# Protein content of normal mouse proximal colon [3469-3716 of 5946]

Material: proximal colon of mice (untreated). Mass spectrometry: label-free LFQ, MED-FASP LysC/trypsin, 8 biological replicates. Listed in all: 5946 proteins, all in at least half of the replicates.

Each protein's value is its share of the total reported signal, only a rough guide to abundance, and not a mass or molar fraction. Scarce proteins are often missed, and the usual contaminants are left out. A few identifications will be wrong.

3469. Shoc2, Leucine-rich repeat protein SHOC-2 [O88520]	19 ppm
3470. Sdcbp2, Syntenin-2 [Q99JZ0]	19 ppm
3471. Nop9, Nucleolar protein 9 [Q8BMC4]	19 ppm
3472. Tcf25, Ribosome quality control complex subunit TCF25 [Q8R3L2]	19 ppm
3473. Rnf40, E3 ubiquitin-protein ligase BRE1B [Q3U319]	19 ppm
3474. Pals2, Protein PALS2 [Q9JLB0]	19 ppm
3475. Nat2, Arylamine N-acetyltransferase 2 [P50295]	19 ppm
3476. Nadsyn1, Glutamine-dependent NAD(+) synthetase [Q711T7]	19 ppm
3477. Vps13d, Vacuolar protein sorting 13D [B1ART1]	19 ppm
3478. Mocs1, Molybdenum cofactor biosynthesis protein 1 [Q5RKZ7]	19 ppm
3479. Ncbp2, Nuclear cap-binding protein subunit 2 [Q9CQ49]	19 ppm
3480. Hgfac, Hepatocyte growth factor activator serine protease [Q9R098]	19 ppm
3481. Thoc6, THO complex subunit 6 homolog [Q5U4D9]	19 ppm
3482. Nlrc4, NLR family CARD domain-containing protein 4 [Q3UP24]	19 ppm
3483. Cacna2d1, Voltage-dependent calcium channel subunit alpha-2/delta-1 [O08532]	19 ppm
3484. Psmd9, 26S proteasome non-ATPase regulatory subunit 9 [Q9CR00]	19 ppm
3485. Mrps10, Small ribosomal subunit protein uS10m [Q80ZK0]	19 ppm
3486. Znf654, Zinc finger protein 654 [Q9DAU9]	19 ppm, found in 5 of 8
3487. Ocln, Occludin [Q61146]	19 ppm
3488. Gucy1a1, Guanylate cyclase soluble subunit alpha-1 [Q9ERL9]	19 ppm
3489. Tmem165, Putative divalent cation/proton antiporter TMEM165 [P52875]	19 ppm
3490. Lyplal1, Lysophospholipase-like protein 1 [Q3UFF7]	19 ppm
3491. Sptbn2, Spectrin beta chain [Q68FG2]	19 ppm
3492. Rnf20, E3 ubiquitin-protein ligase BRE1A [Q5DTM8]	19 ppm
3493. Kit, Mast/stem cell growth factor receptor Kit [P05532]	19 ppm
3494. Riox2, Ribosomal oxygenase 2 [Q8CD15]	19 ppm
3495. Cirbp, Cold-inducible RNA-binding protein [P60824]	19 ppm
3496. Bckdha, 2-oxoisovalerate dehydrogenase subunit alpha, mitochondrial [P50136]	19 ppm
3497. Nxpe2, NXPE family member 2 [Q3U095]	19 ppm
3498. Itih2, Inter-alpha-trypsin inhibitor heavy chain H2 [Q61703]	19 ppm
3499. Commd10, COMM domain-containing protein 10 [Q8JZY2]	19 ppm
3500. Mfap1b/Mfap1a, Microfibrillar-associated protein 1B [C0HKD9]	19 ppm
3501. Abhd4, (Lyso)-N-acylphosphatidylethanolamine lipase [Q8VD66]	19 ppm
3502. Nudt5, ADP-sugar pyrophosphatase [Q9JKX6]	19 ppm
3503. Man2b2, Epididymis-specific alpha-mannosidase [O54782]	19 ppm
3504. Alg2, Alpha-1,3/1,6-mannosyltransferase ALG2 [Q9DBE8]	19 ppm
3505. Mad2l1, Mitotic spindle assembly checkpoint protein MAD2A [Q9Z1B5]	19 ppm
3506. Top3b, DNA topoisomerase 3-beta-1 [Q9Z321]	19 ppm, found in 6 of 8
3507. Ngef, Ephexin-1 [Q8CHT1]	18 ppm
3508. Gnao1, Guanine nucleotide-binding protein G(o) subunit alpha [P18872]	18 ppm
3509. Plcg2, 1-phosphatidylinositol 4,5-bisphosphate phosphodiesterase gamma-2 [Q8CIH5]	18 ppm
3510. Exosc2, Exosome complex component RRP4 [Q8VBV3]	18 ppm
3511. Abhd17b, Alpha/beta hydrolase domain-containing protein 17B [Q7M759]	18 ppm
3512. Mfsd6, Major facilitator superfamily domain-containing protein 6 [Q8CBH5]	18 ppm
3513. Pde12, 2',5'-phosphodiesterase 12 [Q3TIU4]	18 ppm
3514. Rmc1, Regulator of MON1-CCZ1 complex [Q8VC42]	18 ppm
3515. Prg2, Bone marrow proteoglycan [Q61878]	18 ppm
3516. Virma, Protein virilizer homolog [A2AIV2]	18 ppm
3517. Necap1, Adaptin ear-binding coat-associated protein 1 [Q9CR95]	18 ppm
3518. Stub1, E3 ubiquitin-protein ligase CHIP [Q9WUD1]	18 ppm
3519. Ubfd1, Ubiquitin domain-containing protein UBFD1 [Q78JW9]	18 ppm
3520. Cdk13, Cyclin-dependent kinase 13 [Q69ZA1]	18 ppm
3521. Mrrf, Ribosome-recycling factor, mitochondrial [Q9D6S7]	18 ppm
3522. Strn4, Striatin-4 [P58404]	18 ppm
3523. Dpf2, Zinc finger protein ubi-d4 [Q61103]	18 ppm
3524. Enpp1, Ectonucleotide pyrophosphatase/phosphodiesterase family member 1 [P06802]	18 ppm
3525. Mrpl49, Large ribosomal subunit protein mL49 [Q9CQ40]	18 ppm
3526. Eml3, Echinoderm microtubule-associated protein-like 3 [Q8VC03]	18 ppm
3527. Mboat1, Membrane-bound glycerophospholipid O-acyltransferase 1 [Q8BH98]	18 ppm
3528. Lsm3, U6 snRNA-associated Sm-like protein LSm3 [P62311]	18 ppm
3529. Pdp2, [Pyruvate dehydrogenase [acetyl-transferring]]-phosphatase 2, mitochondrial [Q504M2]	18 ppm
3530. Cd177, CD177 antigen [Q8R2S8]	18 ppm
3531. Diablo, Diablo IAP-binding mitochondrial protein [Q9JIQ3]	18 ppm
3532. Ddx3y, ATP-dependent RNA helicase DDX3Y [Q62095]	18 ppm
3533. Mst1r, Macrophage-stimulating protein receptor [Q62190]	18 ppm
3534. Smg1, Serine/threonine-protein kinase SMG1 [Q8BKX6]	18 ppm
3535. Hsd11b1, 11-beta-hydroxysteroid dehydrogenase 1 [P50172]	18 ppm
3536. Cr1l, Complement component receptor 1-like protein [Q64735]	18 ppm
3537. St6galnac2, Alpha-N-acetylgalactosaminide alpha-2,6-sialyltransferase 2 [P70277]	18 ppm
3538. Tsr1, Pre-rRNA-processing protein TSR1 homolog [Q5SWD9]	18 ppm
3539. Q9CYS6, Uncharacterized protein C2orf72 homolog	18 ppm
3540. Prkra, Interferon-inducible double-stranded RNA-dependent protein kinase activator A [Q9WTX2]	18 ppm
3541. Heatr5a, HEAT repeat-containing protein 5A [Q5PRF0]	18 ppm
3542. Pggt1b, Geranylgeranyl transferase type-1 subunit beta [Q8BUY9]	18 ppm
3543. Prpf38a, Pre-mRNA-splicing factor 38A [Q4FK66]	18 ppm
3544. Sgsh, Heparan N-sulfatase [Q9EQ08]	18 ppm
3545. Foxk1, Forkhead box protein K1 [P42128]	18 ppm
3546. Rae1, mRNA export factor [Q8C570]	18 ppm
3547. Rnf114, E3 ubiquitin-protein ligase RNF114 [Q9ET26]	18 ppm
3548. Sgcd, Delta-sarcoglycan [P82347]	18 ppm
3549. Yrdc, Threonylcarbamoyl-AMP synthase [Q3U5F4]	18 ppm
3550. Dnajc2, DnaJ homolog subfamily C member 2 [P54103]	18 ppm
3551. Ube2z, Ubiquitin-conjugating enzyme E2 Z [Q3UE37]	18 ppm
3552. Wdfy1, WD repeat and FYVE domain-containing protein 1 [E9Q4P1]	18 ppm
3553. Eif4e2, Eukaryotic translation initiation factor 4E type 2 [Q8BMB3]	18 ppm
3554. Mfap5, Microfibrillar-associated protein 5 [Q9QZJ6]	18 ppm
3555. Eif2ak2, Interferon-induced, double-stranded RNA-activated protein kinase [Q03963]	18 ppm
3556. Tmem63a, Mechanosensitive cation channel TMEM63A [Q91YT8]	18 ppm
3557. Hspa2, Heat shock-related 70 kDa protein 2 [P17156]	18 ppm
3558. Emc10, ER membrane protein complex subunit 10 [Q3TAS6]	18 ppm
3559. Tfip11, Tuftelin-interacting protein 11 [Q9ERA6]	18 ppm
3560. Numb, Protein numb homolog [Q9QZS3]	18 ppm
3561. Bop1, Ribosome biogenesis protein BOP1 [P97452]	18 ppm
3562. Podxl, Podocalyxin [Q9R0M4]	18 ppm
3563. Wapl, Wings apart-like protein homolog [Q65Z40]	18 ppm
3564. Ndufaf7, Protein arginine methyltransferase NDUFAF7, mitochondrial [Q9CWG8]	18 ppm
3565. Pin1, Peptidyl-prolyl cis-trans isomerase NIMA-interacting 1 [Q9QUR7]	18 ppm
3566. Bcl2l13, Bcl-2-like protein 13 [P59017]	18 ppm
3567. Mrpl28, Large ribosomal subunit protein bL28m [Q9D1B9]	18 ppm
3568. Stard4, StAR-related lipid transfer protein 4 [Q99JV5]	18 ppm
3569. Ppp1r8, Nuclear inhibitor of protein phosphatase 1 [Q8R3G1]	18 ppm
3570. Gid8, Glucose-induced degradation protein 8 homolog [Q9D7M1]	18 ppm
3571. Czib, CXXC motif containing zinc binding protein [Q8BHG2]	18 ppm
3572. Lratd2, LRAT domain containing 1 [D3YXJ5]	18 ppm
3573. Cc2d1a, Coiled-coil and C2 domain-containing protein 1A [Q8K1A6]	18 ppm
3574. Isg15, Ubiquitin-like protein ISG15 [Q64339]	18 ppm
3575. Tut7, Terminal uridylyltransferase 7 [Q5BLK4]	18 ppm
3576. Tmprss4, Transmembrane protease serine 4 [Q8VCA5]	18 ppm
3577. Akt1, RAC-alpha serine/threonine-protein kinase [P31750]	18 ppm
3578. Vps13a, Intermembrane lipid transfer protein VPS13A [Q5H8C4]	18 ppm
3579. Vma21, Vacuolar ATPase assembly integral membrane protein Vma21 [Q78T54]	18 ppm
3580. Mrpl57, Large ribosomal subunit protein mL63 [Q9CQF8]	18 ppm, found in 7 of 8
3581. Pfdn2, Prefoldin subunit 2 [O70591]	18 ppm
3582. Trappc9, Trafficking protein particle complex subunit 9 [Q3U0M1]	18 ppm
3583. Atad2b, ATPase family, AAA domain containing 2B [E9Q166]	18 ppm
3584. Rai14, Ankycorbin [Q9EP71]	17 ppm
3585. Calml4, Calmodulin-like protein 4 [Q91WQ9]	17 ppm
3586. Sars2, Serine--tRNA ligase, mitochondrial [Q9JJL8]	17 ppm
3587. Smyd5, Protein-lysine N-trimethyltransferase SMYD5 [Q3TYX3]	17 ppm
3588. Las1l, Ribosomal biogenesis protein LAS1L [A2BE28]	17 ppm
3589. Osbpl7, Oxysterol-binding protein [A2A716]	17 ppm
3590. Mmab, Corrinoid adenosyltransferase MMAB [Q9D273]	17 ppm
3591. Pofut2, GDP-fucose protein O-fucosyltransferase 2 [Q8VHI3]	17 ppm
3592. Gtf3c2, General transcription factor 3C polypeptide 2 [D3Z7I0]	17 ppm
3593. Rpa2, Replication protein A 32 kDa subunit [Q62193]	17 ppm
3594. Muc4, Mucin-4 [Q8JZM8]	17 ppm
3595. Sowahb, Ankyrin repeat domain-containing protein SOWAHB [Q8BZW2]	17 ppm
3596. Nbeal1, Neurobeachin like 1 [E9PYP2]	17 ppm
3597. Smarcb1, SWI/SNF-related matrix-associated actin-dependent regulator of chromatin subfamily B member 1 [Q9Z0H3]	17 ppm
3598. Slc5a1, Sodium/glucose cotransporter 1 [Q8C3K6]	17 ppm
3599. Pdp1, [Pyruvate dehydrogenase [acetyl-transferring]]-phosphatase 1, mitochondrial [Q3UV70]	17 ppm
3600. Dip2a, Disco-interacting protein 2 homolog A [Q8BWT5]	17 ppm
3601. Emc6, ER membrane protein complex subunit 6 [Q9CQW0]	17 ppm
3602. Ncbp2as2, Ncbp2 antisense 2 (head to head) [A0A0J9YTR2]	17 ppm
3603. Ubl5, Ubiquitin-like protein 5 [Q9EPV8]	17 ppm
3604. Pdf, Peptide deformylase, mitochondrial [S4R2K0]	17 ppm
3605. Pdzd11, PDZ domain-containing protein 11 [Q9CZG9]	17 ppm
3606. Rras2, Ras-related protein R-Ras2 [P62071]	17 ppm
3607. Ppp3r1, Calcineurin subunit B type 1 [Q63810]	17 ppm
3608. Ndufaf1, Complex I intermediate-associated protein 30, mitochondrial [Q9CWX2]	17 ppm
3609. Lamtor1, Ragulator complex protein LAMTOR1 [Q9CQ22]	17 ppm
3610. Cul4b, Cullin-4B [A2A432]	17 ppm
3611. Sdf2, Stromal cell-derived factor 2 [Q9DCT5]	17 ppm
3612. Mrpl18, Large ribosomal subunit protein uL18m [Q9CQL5]	17 ppm
3613. Csnk2a2, Casein kinase II subunit alpha' [O54833]	17 ppm
3614. Thap12, 52 kDa repressor of the inhibitor of the protein kinase [Q9CUX1]	17 ppm, found in 7 of 8
3615. Septin4, Septin-4 [P28661]	17 ppm
3616. Larp7, La-related protein 7 [Q05CL8]	17 ppm
3617. Mtmr9, Myotubularin-related protein 9 [Q9Z2D0]	17 ppm
3618. Abcc1, Multidrug resistance-associated protein 1 [O35379]	17 ppm
3619. Emc2, ER membrane protein complex subunit 2 [Q9CRD2]	17 ppm
3620. Hsdl1, Inactive hydroxysteroid dehydrogenase-like protein 1 [Q8BTX9]	17 ppm
3621. Slc50a1, Sugar transporter SWEET1 [Q9CXK4]	17 ppm
3622. Cdk1, Cyclin-dependent kinase 1 [P11440]	17 ppm
3623. S100a16, Protein S100-A16 [Q9D708]	17 ppm
3624. Dnajb2, DnaJ homolog subfamily B member 2 [Q9QYI5]	17 ppm
3625. Tnpo2, Transportin-2 [Q99LG2]	17 ppm
3626. Pacs2, Phosphofurin acidic cluster sorting protein 2 [Q3V3Q7]	17 ppm, found in 5 of 8
3627. Gca, Grancalcin [Q8VC88]	17 ppm
3628. Ephb4, Ephrin type-B receptor 4 [P54761]	17 ppm
3629. Tm7sf2, Delta(14)-sterol reductase TM7SF2 [Q71KT5]	17 ppm
3630. Erlec1, Endoplasmic reticulum lectin 1 [Q8VEH8]	17 ppm
3631. Rap1a, Ras-related protein Rap-1A [P62835]	17 ppm
3632. Htatsf1, 17S U2 SnRNP complex component HTATSF1 [Q8BGC0]	17 ppm
3633. Gng10, Guanine nucleotide-binding protein G(I)/G(S)/G(O) subunit gamma-10 [Q9CXP8]	17 ppm
3634. Pet100, Protein PET100 homolog, mitochondrial [P0DJE0]	17 ppm
3635. Slc12a6, Solute carrier family 12 member 6 [Q924N4]	17 ppm
3636. Cdh13, Cadherin-13 [Q9WTR5]	17 ppm
3637. Zcchc8, Zinc finger CCHC domain-containing protein 8 [Q9CYA6]	17 ppm
3638. Itih5, Inter-alpha-trypsin inhibitor heavy chain H5 [Q8BJD1]	17 ppm
3639. Washc1, WASH complex subunit 1 [Q8VDD8]	17 ppm
3640. Tor1b, Torsin-1B [Q9ER41]	17 ppm
3641. Exoc1, Exocyst complex component 1 [Q8R3S6]	17 ppm
3642. Inpp5j, Phosphatidylinositol 4,5-bisphosphate 5-phosphatase A [P59644]	17 ppm
3643. Lipe, Hormone-sensitive lipase [P54310]	17 ppm
3644. Atp6ap2, Renin receptor [Q9CYN9]	17 ppm
3645. Ddr1, Epithelial discoidin domain-containing receptor 1 [Q03146]	17 ppm
3646. Tp53rkb, EKC/KEOPS complex subunit Tp53rkb [Q99PW4]	17 ppm
3647. Uck1, Uridine-cytidine kinase 1 [P52623]	17 ppm
3648. Cox15, Heme A synthase COX15 [Q8BJ03]	17 ppm
3649. Snrpc, U1 small nuclear ribonucleoprotein C [Q62241]	17 ppm
3650. Aebp1, Adipocyte enhancer-binding protein 1 [Q640N1]	17 ppm
3651. Hdgfl2, Hepatoma-derived growth factor-related protein 2 [Q3UMU9]	17 ppm
3652. Fam3c, Protein FAM3C [Q91VU0]	17 ppm
3653. Ncapg, Non-SMC condensin I complex, subunit G [E9PWG6]	17 ppm
3654. Brd4, Bromodomain-containing protein 4 [Q9ESU6]	17 ppm
3655. Nup58, Nucleoporin p58/p45 [Q8R332]	17 ppm
3656. Ceacam20, Cell adhesion molecule CEACAM20 [Q9D2Z1]	17 ppm
3657. Ep300, Histone acetyltransferase p300 [B2RWS6]	17 ppm
3658. Atp2c2, Calcium-transporting ATPase type 2C member 2 [A7L9Z8]	17 ppm
3659. Gar1, H/ACA ribonucleoprotein complex subunit 1 [Q9CY66]	17 ppm
3660. Lias, Lipoyl synthase, mitochondrial [Q99M04]	17 ppm, found in 7 of 8
3661. Slc39a4, Zinc transporter ZIP4 [Q78IQ7]	17 ppm
3662. Ccdc93, Coiled-coil domain-containing protein 93 [Q7TQK5]	17 ppm
3663. Minpp1, Multiple inositol polyphosphate phosphatase 1 [Q9Z2L6]	17 ppm
3664. Nvl, Nuclear valosin-containing protein-like [Q9DBY8]	17 ppm
3665. Clstn1, Calsyntenin-1 [Q9EPL2]	17 ppm
3666. Slc33a1, Acetyl-coenzyme A transporter 1 [Q99J27]	17 ppm
3667. Psme3ip1, PSME3-interacting protein [Q91WE2]	17 ppm
3668. Brix1, Ribosome biogenesis protein BRX1 homolog [Q9DCA5]	17 ppm
3669. Scg2, Secretogranin-2 [Q03517]	17 ppm
3670. Stk25, Serine/threonine-protein kinase 25 [Q9Z2W1]	17 ppm
3671. Nrm, Nurim [Q8VC65]	17 ppm
3672. Ptpn1, Tyrosine-protein phosphatase non-receptor type 1 [P35821]	17 ppm
3673. Tvp23b, Golgi apparatus membrane protein TVP23 homolog B [Q9D8T4]	17 ppm, found in 7 of 8
3674. Specc1, Cytospin-B [Q5SXY1]	16 ppm
3675. Mrpl21, Large ribosomal subunit protein bL21m [Q9D1N9]	16 ppm
3676. Ddx18, ATP-dependent RNA helicase DDX18 [Q8K363]	16 ppm
3677. Mrtfb, Myocardin-related transcription factor B [P59759]	16 ppm
3678. Lmbrd2, G-protein coupled receptor-associated protein LMBRD2 [Q8C561]	16 ppm
3679. Yy1, Transcriptional repressor protein YY1 [Q00899]	16 ppm
3680. Pld3, 5'-3' exonuclease PLD3 [O35405]	16 ppm
3681. Clcc1, Chloride channel CLIC-like protein 1 [Q99LI2]	16 ppm
3682. Ppp4r2, Serine/threonine-protein phosphatase 4 regulatory subunit 2 [Q0VGB7]	16 ppm
3683. Coq3, Ubiquinone biosynthesis O-methyltransferase, mitochondrial [Q8BMS4]	16 ppm
3684. Kdm2a, Lysine-specific demethylase 2A [P59997]	16 ppm
3685. Med16, Mediator of RNA polymerase II transcription subunit 16 [Q6PGF3]	16 ppm, found in 7 of 8
3686. Agap3, Arf-GAP with GTPase, ANK repeat and PH domain-containing protein 3 [Q8VHH5]	16 ppm
3687. Snap47, Synaptosomal-associated protein 47 [Q8R570]	16 ppm
3688. Rasip1, Ras-interacting protein 1 [Q3U0S6]	16 ppm
3689. Rfc4, Replication factor C subunit 4 [Q99J62]	16 ppm
3690. Dip2b, Disco-interacting protein 2 homolog B [Q3UH60]	16 ppm
3691. Ankrd17, Ankyrin repeat domain-containing protein 17 [Q99NH0]	16 ppm
3692. Ncor1, Nuclear receptor corepressor 1 [Q60974]	16 ppm
3693. Pisd, Phosphatidylserine decarboxylase proenzyme, mitochondrial [Q8BSF4]	16 ppm
3694. Nr3c1, Glucocorticoid receptor [P06537]	16 ppm
3695. Pum1, Pumilio homolog 1 [Q80U78]	16 ppm
3696. Mrpl16, Large ribosomal subunit protein uL16m [Q99N93]	16 ppm
3697. Gla, Alpha-galactosidase A [P51569]	16 ppm
3698. Scaf4, SR-related and CTD-associated factor 4 [Q7TSH6]	16 ppm
3699. Clasp2, CLIP-associating protein 2 [Q8BRT1]	16 ppm
3700. Nhlrc3, NHL repeat-containing protein 3 [Q8CCH2]	16 ppm
3701. Timm8a1, Mitochondrial import inner membrane translocase subunit Tim8 A [Q9WVA2]	16 ppm
3702. Arpc1a, Actin-related protein 2/3 complex subunit 1A [Q9R0Q6]	16 ppm
3703. Hdhd5, Haloacid dehalogenase-like hydrolase domain-containing 5 [Q91WM2]	16 ppm
3704. Grwd1, Glutamate-rich WD repeat-containing protein 1 [Q810D6]	16 ppm
3705. Mtmr10, Myotubularin-related protein 10 [Q7TPM9]	16 ppm, found in 6 of 8
3706. Hspa12b, Heat shock 70 kDa protein 12B [Q9CZJ2]	16 ppm
3707. B3galt6, Beta-1,3-galactosyltransferase 6 [Q91Z92]	16 ppm
3708. Ntpcr, Cancer-related nucleoside-triphosphatase homolog [Q9CQA9]	16 ppm
3709. Manba, Beta-mannosidase [Q8K2I4]	16 ppm
3710. Flot1, Flotillin-1 [O08917]	16 ppm
3711. Fbln2, Fibulin-2 [P37889]	16 ppm
3712. Entpd7, Ectonucleoside triphosphate diphosphohydrolase 7 [Q3TCT4]	16 ppm
3713. Hexim1, Protein HEXIM1 [Q8R409]	16 ppm
3714. Ccdc90b, Coiled-coil domain-containing protein 90B, mitochondrial [Q8C3X2]	16 ppm
3715. Tmem201, Transmembrane protein 201 [A2A8U2]	16 ppm, found in 7 of 8
3716. Scn7a, Sodium channel protein type 7 subunit alpha [B1AYL1]	16 ppm